## A0A3Q2U5M8, Ig-like domain-containing protein in Gallus gallus

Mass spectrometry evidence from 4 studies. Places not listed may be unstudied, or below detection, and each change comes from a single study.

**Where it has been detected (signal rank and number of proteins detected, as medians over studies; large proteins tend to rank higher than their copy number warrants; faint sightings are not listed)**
* blood plasma; rank 13 of 160 (1 study)
* egg yolk; rank 42 of 110 (1 study)
* bursa of Fabricius (Gallus gallus with Reticuloendotheliosis virus); rank 3200 of 5600 (1 study)

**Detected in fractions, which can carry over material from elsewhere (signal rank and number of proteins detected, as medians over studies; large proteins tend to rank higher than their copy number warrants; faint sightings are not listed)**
* egg yolk, extracellular vesicles; rank 18 of 490 (1 study)